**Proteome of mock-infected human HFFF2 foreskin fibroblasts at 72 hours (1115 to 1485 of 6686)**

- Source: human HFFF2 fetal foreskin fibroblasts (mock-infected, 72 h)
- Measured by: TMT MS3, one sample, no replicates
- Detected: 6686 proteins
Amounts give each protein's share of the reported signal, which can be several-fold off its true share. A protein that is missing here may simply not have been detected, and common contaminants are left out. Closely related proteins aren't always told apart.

Rank	Gene name	Accession	Protein name	Abundance (%)
1115	SH3BGRL	O75368	Adapter SH3BGRL	0.02
1116	TFG	Q92734	Protein TFG	0.02
1117	CSTB	P04080	Cystatin-B	0.02
1118	DNAJA1	P31689	DnaJ homolog subfamily A member 1	0.02
1119	SLC16A3	O15427	Monocarboxylate transporter 4	0.02
1120	NRAS	P01111	GTPase NRas	0.02
1121	AFDN	P55196	Afadin	0.02
1122	GSTM2	P28161	Glutathione S-transferase Mu 2	0.02
1123	NUP205	Q92621	Nuclear pore complex protein Nup205	0.02
1124	YBX1	P67809	Y-box-binding protein 1	0.02
1125	MLEC	Q14165	Malectin	0.02
1126	PTPN13	Q12923	Tyrosine-protein phosphatase non-receptor type 13	0.02
1127	NUP133	Q8WUM0	Nuclear pore complex protein Nup133	0.02
1128	CAB39	Q9Y376	Calcium-binding protein 39	0.02
1129	NEK9	Q8TD19	Serine/threonine-protein kinase Nek9	0.02
1130	PTMS	P20962	Parathymosin	0.02
1131	UQCRC2	P22695	Cytochrome b-c1 complex subunit 2, mitochondrial	0.02
1132	PDIA5	Q14554	Protein disulfide-isomerase A5	0.02
1133	MCM6	Q14566	DNA replication licensing factor MCM6	0.02
1134	OTUB1	Q96FW1	Ubiquitin thioesterase OTUB1	0.02
1135	SDF4	Q9BRK5	45 kDa calcium-binding protein	0.02
1136	PACSIN2	Q9UNF0	Protein kinase C and casein kinase substrate in neurons protein 2	0.02
1137	AHSA1	O95433	Activator of 90 kDa heat shock protein ATPase homolog 1	0.02
1138	ALDH4A1	P30038	Delta-1-pyrroline-5-carboxylate dehydrogenase, mitochondrial	0.02
1139	GOT1	P17174	Aspartate aminotransferase, cytoplasmic	0.02
1140	PPP1R7	Q15435	Protein phosphatase 1 regulatory subunit 7	0.02
1141	PCMT1	P22061	Protein-L-isoaspartate(D-aspartate) O-methyltransferase	0.02
1142	PSMA3	P25788	Proteasome subunit alpha type-3	0.02
1143	RBM39	Q14498	RNA-binding protein 39	0.02
1144	LUC7L3	O95232	Luc7-like protein 3	0.02
1145	DARS2	Q6PI48	Aspartate--tRNA ligase, mitochondrial	0.02
1146	SNRNP70	P08621	U1 small nuclear ribonucleoprotein 70 kDa	0.02
1147	RANGAP1	P46060	Ran GTPase-activating protein 1	0.02
1148	CRYBG1	Q9Y4K1	Beta/gamma crystallin domain-containing protein 1	0.02
1149	GSTK1	Q9Y2Q3	Glutathione S-transferase kappa 1	0.02
1150	RPS28	P62857	Small ribosomal subunit protein eS28	0.02
1151	EPHX1	P07099	Epoxide hydrolase 1	0.02
1152	CCAR1	Q8IX12	Cell division cycle and apoptosis regulator protein 1	0.02
1153	ACOT9	Q9Y305	Acyl-coenzyme A thioesterase 9, mitochondrial	0.02
1154	CDV3	Q9UKY7	Protein CDV3 homolog	0.02
1155	RRP12	Q5JTH9	RRP12-like protein	0.02
1156	TRIP12	Q14669	E3 ubiquitin-protein ligase TRIP12	0.02
1157	ELAVL1	Q15717	ELAV-like protein 1	0.02
1158	YWHAG	P61981	14-3-3 protein gamma	0.02
1159	PTBP1	P26599	Polypyrimidine tract-binding protein 1	0.02
1160	NMT1	P30419	Glycylpeptide N-tetradecanoyltransferase 1	0.02
1161	GSTM3	P21266	Glutathione S-transferase Mu 3	0.02
1162	ACSL4	O60488	Long-chain-fatty-acid--CoA ligase 4	0.02
1163	TRIP6	Q15654	Thyroid receptor-interacting protein 6	0.02
1164	POGLUT3	Q7Z4H8	Protein O-glucosyltransferase 3	0.02
1165	H1-5	P16401	Histone H1.5	0.02
1166	CDH2	P19022	Cadherin-2	0.02
1167	GNAS	P63092	Guanine nucleotide-binding protein G(s) subunit alpha isoforms short	0.02
1168	NDUFV3	P56181	NADH dehydrogenase [ubiquinone] flavoprotein 3, mitochondrial	0.02
1169	SMARCC2	Q8TAQ2	SWI/SNF complex subunit SMARCC2	0.02
1170	CARM1	Q86X55	Histone-arginine methyltransferase CARM1	0.02
1171	CORO1A	P31146	Coronin-1A	0.02
1172	RSF1	Q96T23	Remodeling and spacing factor 1	0.02
1173	ERAP1	Q9NZ08	Endoplasmic reticulum aminopeptidase 1	0.02
1174	DDR2	Q16832	Discoidin domain-containing receptor 2	0.02
1175	HNRNPF	P52597	Heterogeneous nuclear ribonucleoprotein F	0.02
1176	HMGB2	P26583	High mobility group protein B2	0.02
1177	DLST	P36957	Dihydrolipoyllysine-residue succinyltransferase component of 2-oxoglutarate dehydrogenase complex, mitochondrial	0.02
1178	UNC45A	Q9H3U1	Protein unc-45 homolog A	0.02
1179	CD151	P48509	CD151 antigen	0.02
1180	TRA2B	P62995	Transformer-2 protein homolog beta	0.02
1181	LIPA	P38571	Lysosomal acid lipase/cholesteryl ester hydrolase	0.02
1182	PABPC4	Q13310	Polyadenylate-binding protein 4	0.02
1183	CSK	P41240	Tyrosine-protein kinase CSK	0.02
1184	CEMIP2	Q9UHN6	Cell surface hyaluronidase CEMIP2	0.02
1185	BIRC6	Q9NR09	Dual E2 ubiquitin-conjugating enzyme/E3 ubiquitin-protein ligase BIRC6	0.02
1186	GSDME	O60443	Gasdermin-E	0.02
1187	SNX9	Q9Y5X1	Sorting nexin-9	0.02
1188	CPNE3	O75131	Copine-3	0.02
1189	DERA	Q9Y315	Deoxyribose-phosphate aldolase	0.02
1190	PRPS2	P11908	Ribose-phosphate pyrophosphokinase 2	0.02
1191	PDCD4	Q53EL6	Programmed cell death protein 4	0.019
1192	ICAM1	P05362	Intercellular adhesion molecule 1	0.019
1193	PSMD4	P55036	26S proteasome non-ATPase regulatory subunit 4	0.019
1194	ITGA2	P17301	Integrin alpha-2	0.019
1195	SP100	P23497	Nuclear autoantigen Sp-100	0.019
1196	SOD1	P00441	Superoxide dismutase [Cu-Zn]	0.019
1197	SH3PXD2B	A1X283	SH3 and PX domain-containing protein 2B	0.019
1198	MOV10	Q9HCE1	Helicase MOV-10	0.019
1199	AACS	Q86V21	Acetoacetyl-CoA synthetase	0.019
1200	PMPCB	O75439	Mitochondrial-processing peptidase subunit beta	0.019
1201	VDAC3	Q9Y277	Non-selective voltage-gated ion channel VDAC3	0.019
1202	WASHC5	Q12768	WASH complex subunit 5	0.019
1203	MYDGF	Q969H8	Myeloid-derived growth factor	0.019
1204	CD9	P21926	CD9 antigen	0.019
1205	SLC25A1	P53007	Tricarboxylate transport protein, mitochondrial	0.019
1206	RARS2	Q5T160	Probable arginine--tRNA ligase, mitochondrial	0.019
1207	CDC42EP3	Q9UKI2	Cdc42 effector protein 3	0.019
1208	ATP5IF1	Q9UII2	ATPase inhibitor, mitochondrial	0.019
1209	OAT	P04181	Ornithine aminotransferase, mitochondrial	0.019
1210	PPIP5K2	O43314	Inositol hexakisphosphate and diphosphoinositol-pentakisphosphate kinase 2	0.019
1211	TJP2	Q9UDY2	Tight junction protein 2	0.019
1212	HSD17B10	Q99714	3-hydroxyacyl-CoA dehydrogenase type-2	0.019
1213	HSD17B12	Q53GQ0	Very-long-chain 3-oxoacyl-CoA reductase	0.019
1214	PDS5B	Q9NTI5	Sister chromatid cohesion protein PDS5 homolog B	0.019
1215	ARHGEF17	Q96PE2	Rho guanine nucleotide exchange factor 17	0.019
1216	CHORDC1	Q9UHD1	Cysteine and histidine-rich domain-containing protein 1	0.019
1217	NUP107	P57740	Nuclear pore complex protein Nup107	0.019
1218	RBM25	P49756	RNA-binding protein 25	0.019
1219	RASA1	P20936	Ras GTPase-activating protein 1	0.019
1220	PURA	Q00577	Transcriptional activator protein Pur-alpha	0.019
1221	OPA1	O60313	Dynamin-like GTPase OPA1, mitochondrial	0.019
1222	NUP88	Q99567	Nuclear pore complex protein Nup88	0.019
1223	WDR44	Q5JSH3	WD repeat-containing protein 44	0.019
1224	CAPG	P40121	Macrophage-capping protein	0.019
1225	FLT1	P17948	Vascular endothelial growth factor receptor 1	0.019
1226	SRSF1	Q07955	Serine/arginine-rich splicing factor 1	0.019
1227	RAB14	P61106	Ras-related protein Rab-14	0.019
1228	CUL1	Q13616	Cullin-1	0.019
1229	PRKAG1	P54619	5'-AMP-activated protein kinase subunit gamma-1	0.019
1230	XPOT	O43592	Exportin-T	0.019
1231	TXNL1	O43396	Thioredoxin-like protein 1	0.019
1232	SNX3	O60493	Sorting nexin-3	0.019
1233	CAMK2D	Q13557	Calcium/calmodulin-dependent protein kinase type II subunit delta	0.019
1234	PML	P29590	Protein PML	0.019
1235	NAPG	Q99747	Gamma-soluble NSF attachment protein	0.019
1236	PTK2	Q05397	Focal adhesion kinase 1	0.019
1237	HCFC1	A6NEM2	Uncharacterized protein	0.019
1238	QPRT	Q15274	Nicotinate-nucleotide pyrophosphorylase [carboxylating]	0.019
1239	EIF3M	Q7L2H7	Eukaryotic translation initiation factor 3 subunit M	0.019
1240	ARHGEF7	Q14155	Rho guanine nucleotide exchange factor 7	0.019
1241	RPA1	P27694	Replication protein A 70 kDa DNA-binding subunit	0.019
1242	WDR82	Q6UXN9	WD repeat-containing protein 82	0.019
1243	NFKB1	P19838	Nuclear factor NF-kappa-B p105 subunit	0.019
1244	CIRBP	Q14011	Cold-inducible RNA-binding protein	0.019
1245	ATXN2	Q99700	Ataxin-2	0.019
1246	PPP2R2A	P63151	Serine/threonine-protein phosphatase 2A 55 kDa regulatory subunit B alpha isoform	0.019
1247	PRPF40A	O75400	Pre-mRNA-processing factor 40 homolog A	0.019
1248	ZC3H7B	Q9UGR2	Zinc finger CCCH domain-containing protein 7B	0.019
1249	CRK	P46108	Adapter molecule crk	0.019
1250	RBM12	Q9NTZ6	RNA-binding protein 12	0.019
1251	DEK	P35659	Protein DEK	0.019
1252	CCDC124	Q96CT7	Coiled-coil domain-containing protein 124	0.019
1253	DNAJC10	Q8IXB1	DnaJ homolog subfamily C member 10	0.019
1254	GIGYF2	Q6Y7W6	GRB10-interacting GYF protein 2	0.019
1255	TBC1D9B	Q66K14	TBC1 domain family member 9B	0.019
1256	ATP5PF	P18859	ATP synthase peripheral stalk subunit F6, mitochondrial	0.019
1257	GSS	P48637	Glutathione synthetase	0.019
1258	FNDC3A	Q9Y2H6	Fibronectin type-III domain-containing protein 3A	0.019
1259	RPS24	P62847	Small ribosomal subunit protein eS24	0.019
1260	VWA8	A3KMH1	von Willebrand factor A domain-containing protein 8	0.019
1261	ARMT1	Q9H993	Damage-control phosphatase ARMT1	0.019
1262	BLVRB	P30043	Flavin reductase (NADPH)	0.019
1263	EXOC4	Q96A65	Exocyst complex component 4	0.019
1264	SAE1	Q9UBE0	SUMO-activating enzyme subunit 1	0.019
1265	FKBP8	Q14318	Peptidyl-prolyl cis-trans isomerase FKBP8	0.019
1266	SUPT5H	O00267	Transcription elongation factor SPT5	0.019
1267	CBR1	P16152	Carbonyl reductase [NADPH] 1	0.019
1268	PMPCA	Q10713	Mitochondrial-processing peptidase subunit alpha	0.019
1269	TNPO2	O14787	Transportin-2	0.019
1270	CC2D1A	Q6P1N0	Coiled-coil and C2 domain-containing protein 1A	0.019
1271	ARFGAP3	Q9NP61	ADP-ribosylation factor GTPase-activating protein 3	0.019
1272	GPX4	P36969	Phospholipid hydroperoxide glutathione peroxidase GPX4	0.019
1273	PLCG1	P19174	1-phosphatidylinositol 4,5-bisphosphate phosphodiesterase gamma-1	0.019
1274	CLASP1	Q7Z460	CLIP-associating protein 1	0.019
1275	ADAMTS1	Q9UHI8	A disintegrin and metalloproteinase with thrombospondin motifs 1	0.019
1276	GTPBP4	Q9BZE4	GTP-binding protein 4	0.019
1277	MMUT	P22033	Methylmalonyl-CoA mutase, mitochondrial	0.018
1278	CHD4	Q14839	Chromodomain-helicase-DNA-binding protein 4	0.018
1279	IVD	P26440	Isovaleryl-CoA dehydrogenase, mitochondrial	0.018
1280	EXOC2	Q96KP1	Exocyst complex component 2	0.018
1281	ME2	P23368	NAD-dependent malic enzyme, mitochondrial	0.018
1282	TGOLN2	O43493	Trans-Golgi network integral membrane protein 2	0.018
1283	VPS41	P49754	Vacuolar protein sorting-associated protein 41 homolog	0.018
1284	ITSN1	Q15811	Intersectin-1	0.018
1285	ATXN2L	Q8WWM7	Ataxin-2-like protein	0.018
1286	ADA	P00813	Adenosine deaminase	0.018
1287	RRS1	Q15050	Ribosome biogenesis regulatory protein homolog	0.018
1288	NUP153	P49790	Nuclear pore complex protein Nup153	0.018
1289	RPSA	P08865	Small ribosomal subunit protein uS2	0.018
1290	FHL3	Q13643	Four and a half LIM domains protein 3	0.018
1291	PRRC1	Q96M27	Protein PRRC1	0.018
1292	SERPINE2	P07093	Glia-derived nexin	0.018
1293	EIF3G	O75821	Eukaryotic translation initiation factor 3 subunit G	0.018
1294	SGCD	Q92629	Delta-sarcoglycan	0.018
1295	NF1	P21359	Neurofibromin	0.018
1296	KIFBP	Q96EK5	KIF-binding protein	0.018
1297	CD2AP	Q9Y5K6	CD2-associated protein	0.018
1298	SUCLA2	Q9P2R7	Succinate--CoA ligase [ADP-forming] subunit beta, mitochondrial	0.018
1299	COL5A2	P05997	Collagen alpha-2(V) chain	0.018
1300	TRNT1	Q96Q11	CCA tRNA nucleotidyltransferase 1, mitochondrial	0.018
1301	ATP1B3	P54709	Sodium/potassium-transporting ATPase subunit beta-3	0.018
1302	SEC13	P55735	Protein SEC13 homolog	0.018
1303	IDH3A	P50213	Isocitrate dehydrogenase [NAD] subunit alpha, mitochondrial	0.018
1304	AIMP1	Q12904	Aminoacyl tRNA synthase complex-interacting multifunctional protein 1	0.018
1305	SNX18	Q96RF0	Sorting nexin-18	0.018
1306	VPS18	Q9P253	Vacuolar protein sorting-associated protein 18 homolog	0.018
1307	INPPL1	O15357	Phosphatidylinositol 3,4,5-trisphosphate 5-phosphatase 2	0.018
1308	ARHGEF1	Q92888	Rho guanine nucleotide exchange factor 1	0.018
1309	SUGT1	Q9Y2Z0	Protein SGT1 homolog	0.018
1310	YKT6	O15498	Synaptobrevin homolog YKT6	0.018
1311	ADSL	P30566	Adenylosuccinate lyase	0.018
1312	LMAN2	Q12907	Vesicular integral-membrane protein VIP36	0.018
1313	AAK1	Q2M2I8	AP2-associated protein kinase 1	0.018
1314	DNAJC8	O75937	DnaJ homolog subfamily C member 8	0.018
1315	SCRIB	Q14160	Protein scribble homolog	0.018
1316	RAB3GAP1	Q15042	Rab3 GTPase-activating protein catalytic subunit	0.018
1317	PARP14	Q460N5	Protein mono-ADP-ribosyltransferase PARP14	0.018
1318	STAM2	O75886	Signal transducing adapter molecule 2	0.018
1319	EIF2AK2	P19525	Interferon-induced, double-stranded RNA-activated protein kinase	0.018
1320	GOLIM4	O00461	Golgi integral membrane protein 4	0.018
1321	EIF2B1	Q14232	Translation initiation factor eIF2B subunit alpha	0.018
1322	LUM	P51884	Lumican	0.018
1323	RPS25	P62851	Small ribosomal subunit protein eS25	0.018
1324	EPB41	P11171	Protein 4.1	0.018
1325	ATP13A1	Q9HD20	Endoplasmic reticulum transmembrane helix translocase	0.018
1326	TP53I3	Q53FA7	Quinone oxidoreductase PIG3	0.018
1327	ARHGAP35	Q9NRY4	Rho GTPase-activating protein 35	0.018
1328	PGM5	Q15124	Phosphoglucomutase-like protein 5	0.018
1329	AHCYL1	O43865	S-adenosylhomocysteine hydrolase-like protein 1	0.018
1330	PPP5C	P53041	Serine/threonine-protein phosphatase 5	0.018
1331	PNPT1	Q8TCS8	Polyribonucleotide nucleotidyltransferase 1, mitochondrial	0.018
1332	RTF1	Q92541	RNA polymerase-associated protein RTF1 homolog	0.018
1333	SUCLG1	P53597	Succinate--CoA ligase [ADP/GDP-forming] subunit alpha, mitochondrial	0.018
1334	RPS23	P62266	Small ribosomal subunit protein uS12	0.018
1335	DTYMK	P23919	Thymidylate kinase	0.018
1336	CRYAB	P02511	Alpha-crystallin B chain	0.018
1337	P3H4	Q92791	Endoplasmic reticulum protein SC65	0.018
1338	FKBP3	Q00688	Peptidyl-prolyl cis-trans isomerase FKBP3	0.018
1339	XRN2	Q9H0D6	5'-3' exoribonuclease 2	0.018
1340	RAB11FIP5	Q9BXF6	Rab11 family-interacting protein 5	0.018
1341	EXOC1	Q9NV70	Exocyst complex component 1	0.018
1342	SAFB	Q15424	Scaffold attachment factor B1	0.018
1343	KIF2A	O00139	Kinesin-like protein KIF2A	0.018
1344	ARFGEF1	Q9Y6D6	Brefeldin A-inhibited guanine nucleotide-exchange protein 1	0.018
1345	PES1	O00541	Pescadillo homolog	0.018
1346	H6PD	O95479	GDH/6PGL endoplasmic bifunctional protein	0.018
1347	HMGN2	P05204	Non-histone chromosomal protein HMG-17	0.018
1348	CYRIB	Q9NUQ9	CYFIP-related Rac1 interactor B	0.018
1349	PSMD8	P48556	26S proteasome non-ATPase regulatory subunit 8	0.018
1350	SRRM2	Q9UQ35	Serine/arginine repetitive matrix protein 2	0.018
1351	AASDHPPT	Q9NRN7	L-aminoadipate-semialdehyde dehydrogenase-phosphopantetheinyl transferase	0.018
1352	EPS8L2	Q9H6S3	Epidermal growth factor receptor kinase substrate 8-like protein 2	0.017
1353	VPS39	Q96JC1	Vam6/Vps39-like protein	0.017
1354	FECH	P22830	Ferrochelatase, mitochondrial	0.017
1355	SELENBP1	Q13228	Methanethiol oxidase	0.017
1356	TM9SF3	Q9HD45	Transmembrane 9 superfamily member 3	0.017
1357	CTTNBP2NL	Q9P2B4	CTTNBP2 N-terminal-like protein	0.017
1358	NOP58	Q9Y2X3	Nucleolar protein 58	0.017
1359	FAP	Q12884	Prolyl endopeptidase FAP	0.017
1360	TMTC3	Q6ZXV5	Protein O-mannosyl-transferase TMTC3	0.017
1361	PRP4K	Q13523	Serine/threonine-protein kinase PRP4 homolog	0.017
1362	NRDC	O43847	Nardilysin	0.017
1363	MTOR	P42345	Serine/threonine-protein kinase mTOR	0.017
1364	TBCB	Q99426	Tubulin-folding cofactor B	0.017
1365	POR	P16435	NADPH--cytochrome P450 reductase	0.017
1366	BLMH	Q13867	Bleomycin hydrolase	0.017
1367	GLRX3	O76003	Glutaredoxin-3	0.017
1368	TOP2A	P11388	DNA topoisomerase 2-alpha	0.017
1369	CHCHD3	Q9NX63	MICOS complex subunit MIC19	0.017
1370	PSMD6	Q15008	26S proteasome non-ATPase regulatory subunit 6	0.017
1371	VTA1	Q9NP79	Vacuolar protein sorting-associated protein VTA1 homolog	0.017
1372	HIBCH	Q6NVY1	3-hydroxyisobutyryl-CoA hydrolase, mitochondrial	0.017
1373	EBNA1BP2	Q99848	Probable rRNA-processing protein EBP2	0.017
1374	SYNE2	Q8WXH0	Nesprin-2	0.017
1375	WASF2	Q9Y6W5	Actin-binding protein WASF2	0.017
1376	FKBP7	Q9Y680	Peptidyl-prolyl cis-trans isomerase FKBP7	0.017
1377	PSIP1	O75475	PC4 and SFRS1-interacting protein	0.017
1378	RAB8A	P61006	Ras-related protein Rab-8A	0.017
1379	SUPT6H	Q7KZ85	Transcription elongation factor SPT6	0.017
1380	NCOR2	Q9Y618	Nuclear receptor corepressor 2	0.017
1381	RPL37A	P61513	Large ribosomal subunit protein eL43	0.017
1382	CUL5	Q93034	Cullin-5	0.017
1383	RAD23A	P54725	UV excision repair protein RAD23 homolog A	0.017
1384	COPS3	Q9UNS2	COP9 signalosome complex subunit 3	0.017
1385	CCN2	P29279	CCN family member 2	0.017
1386	ACAD9	Q9H845	Complex I assembly factor ACAD9, mitochondrial	0.017
1387	PGLS	O95336	6-phosphogluconolactonase	0.017
1388	ACY1	Q03154	Aminoacylase-1	0.017
1389	MESD	Q14696	LRP chaperone MESD	0.017
1390	FUS	P35637	RNA-binding protein FUS	0.017
1391	STAG2	Q8N3U4	Cohesin subunit SA-2	0.017
1392	USP8	P40818	Ubiquitin carboxyl-terminal hydrolase 8	0.017
1393	MDN1	Q9NU22	Midasin	0.017
1394	ADD1	P35611	Alpha-adducin	0.017
1395	SKIC2	Q15477	Superkiller complex protein 2	0.017
1396	UTP20	O75691	Small subunit processome component 20 homolog	0.017
1397	AARSD1	Q9BTE6	Alanyl-tRNA editing protein Aarsd1	0.017
1398	ARPC4	P59998	Actin-related protein 2/3 complex subunit 4	0.017
1399	FDXR	P22570	NADPH:adrenodoxin oxidoreductase, mitochondrial	0.017
1400	NSUN2	Q08J23	RNA cytosine C(5)-methyltransferase NSUN2	0.017
1401	CPD	O75976	Carboxypeptidase D	0.017
1402	U2AF2	P26368	Splicing factor U2AF 65 kDa subunit	0.017
1403	TBC1D2B	Q9UPU7	TBC1 domain family member 2B	0.017
1404	ZFR	Q96KR1	Zinc finger RNA-binding protein	0.017
1405	ZMPSTE24	O75844	CAAX prenyl protease 1 homolog	0.017
1406	SMC2	O95347	Structural maintenance of chromosomes protein 2	0.017
1407	CPXM2	Q8N436	Inactive carboxypeptidase-like protein X2	0.017
1408	UBFD1	O14562	Ubiquitin domain-containing protein UBFD1	0.017
1409	PPP3CA	Q08209	Protein phosphatase 3 catalytic subunit alpha	0.017
1410	PNN	Q9H307	Pinin	0.017
1411	GAK	O14976	Cyclin-G-associated kinase	0.017
1412	LUC7L	Q9NQ29	Putative RNA-binding protein Luc7-like 1	0.017
1413	G3BP2	Q9UN86	Ras GTPase-activating protein-binding protein 2	0.017
1414	DDX21	Q9NR30	Nucleolar RNA helicase 2	0.017
1415	HNRNPAB	Q99729	Heterogeneous nuclear ribonucleoprotein A/B	0.017
1416	RCC2	Q9P258	Protein RCC2	0.017
1417	MTA2	O94776	Metastasis-associated protein MTA2	0.017
1418	AKT1	P31749	RAC-alpha serine/threonine-protein kinase	0.017
1419	NAPA	P54920	Alpha-soluble NSF attachment protein	0.017
1420	ZNF185	O15231	Zinc finger protein 185	0.017
1421	CLASP2	O75122	CLIP-associating protein 2	0.017
1422	SRRM1	Q8IYB3	Serine/arginine repetitive matrix protein 1	0.017
1423	SF3A3	Q12874	Splicing factor 3A subunit 3	0.017
1424	NDUFV1	P49821	NADH dehydrogenase [ubiquinone] flavoprotein 1, mitochondrial	0.017
1425	RAD23B	P54727	UV excision repair protein RAD23 homolog B	0.017
1426	ALYREF	Q86V81	THO complex subunit 4	0.017
1427	PKN2	Q16513	Serine/threonine-protein kinase N2	0.017
1428	VAC14	Q08AM6	Protein VAC14 homolog	0.017
1429	PPP1R12C	Q9BZL4	Protein phosphatase 1 regulatory subunit 12C	0.017
1430	EXOC7	Q9UPT5	Exocyst complex component 7	0.017
1431	BANF1	O75531	Barrier-to-autointegration factor	0.017
1432	KHDRBS1	Q07666	KH domain-containing, RNA-binding, signal transduction-associated protein 1	0.017
1433	BCAR1	P56945	Breast cancer anti-estrogen resistance protein 1	0.017
1434	SH3BP4	Q9P0V3	SH3 domain-binding protein 4	0.017
1435	HEATR1	Q9H583	HEAT repeat-containing protein 1	0.017
1436	HLA-B	P01889	HLA class I histocompatibility antigen, B alpha chain	0.017
1437	GFPT2	O94808	Glutamine--fructose-6-phosphate aminotransferase [isomerizing] 2	0.017
1438	RPL36	Q9Y3U8	Large ribosomal subunit protein eL36	0.017
1439	ITPRID2	P28290	Protein ITPRID2	0.017
1440	PCYT2	Q99447	Ethanolamine-phosphate cytidylyltransferase	0.017
1441	TBC1D23	Q9NUY8	TBC1 domain family member 23	0.016
1442	PICALM	Q13492	Phosphatidylinositol-binding clathrin assembly protein	0.016
1443	DBI	P07108	Acyl-CoA-binding protein	0.016
1444	UFD1	Q92890	Ubiquitin recognition factor in ER-associated degradation protein 1	0.016
1445	CBR3	O75828	Carbonyl reductase [NADPH] 3	0.016
1446	FDPS	P14324	Farnesyl pyrophosphate synthase	0.016
1447	ESYT2	A0FGR8	Extended synaptotagmin-2	0.016
1448	GNL3	Q9BVP2	Guanine nucleotide-binding protein-like 3	0.016
1449	ATP5PD	O75947	ATP synthase peripheral stalk subunit d, mitochondrial	0.016
1450	PCYT1A	P49585	Choline-phosphate cytidylyltransferase A	0.016
1451	TIMM44	O43615	Mitochondrial import inner membrane translocase subunit TIM44	0.016
1452	COLEC12	Q5KU26	Collectin-12	0.016
1453	ARPC1A	Q92747	Actin-related protein 2/3 complex subunit 1A	0.016
1454	UBLCP1	Q8WVY7	Ubiquitin-like domain-containing CTD phosphatase 1	0.016
1455	SRPRB	Q9Y5M8	Signal recognition particle receptor subunit beta	0.016
1456	ARFGAP2	Q8N6H7	ADP-ribosylation factor GTPase-activating protein 2	0.016
1457	ZC3H7A	Q8IWR0	Zinc finger CCCH domain-containing protein 7A	0.016
1458	FAHD2A	Q96GK7	Oxaloacetate tautomerase FAHD2A, mitochondrial	0.016
1459	BSG	P35613	Basigin	0.016
1460	RAB3GAP2	Q9H2M9	Rab3 GTPase-activating protein non-catalytic subunit	0.016
1461	MAN2A1	Q16706	Alpha-mannosidase 2	0.016
1462	GIT2	Q14161	ARF GTPase-activating protein GIT2	0.016
1463	ATRX	P46100	Transcriptional regulator ATRX	0.016
1464	PSPH	P78330	Phosphoserine phosphatase	0.016
1465	U2SURP	O15042	U2 snRNP-associated SURP motif-containing protein	0.016
1466	SPTLC1	O15269	Serine palmitoyltransferase 1	0.016
1467	CHMP1B	Q7LBR1	Charged multivesicular body protein 1b	0.016
1468	NECAP2	Q9NVZ3	Adaptin ear-binding coat-associated protein 2	0.016
1469	GRB2	P62993	Growth factor receptor-bound protein 2	0.016
1470	TMEM214	Q6NUQ4	Transmembrane protein 214	0.016
1471	TARDBP	Q13148	TAR DNA-binding protein 43	0.016
1472	TAF15	Q92804	TATA-binding protein-associated factor 2N	0.016
1473	DDX18	Q9NVP1	ATP-dependent RNA helicase DDX18	0.016
1474	OGT	O15294	UDP-N-acetylglucosamine--peptide N-acetylglucosaminyltransferase 110 kDa subunit	0.016
1475	ADK	P55263	Adenosine kinase	0.016
1476	SLC25A12	O75746	Electrogenic aspartate/glutamate antiporter SLC25A12, mitochondrial	0.016
1477	BIN1	O00499	Myc box-dependent-interacting protein 1	0.016
1478	CLCC1	Q96S66	Chloride channel CLIC-like protein 1	0.016
1479	SRM	P19623	Spermidine synthase	0.016
1480	ATP6V1E1	P36543	V-type proton ATPase subunit E 1	0.016
1481	NT5C2	P49902	Cytosolic purine 5'-nucleotidase	0.016
1482	UBE2L3	P68036	Ubiquitin-conjugating enzyme E2 L3	0.016
1483	TMF1	P82094	TATA element modulatory factor	0.016
1484	DDX6	P26196	Probable ATP-dependent RNA helicase DDX6	0.016
1485	GOLGA2	Q08379	Golgin subfamily A member 2	0.016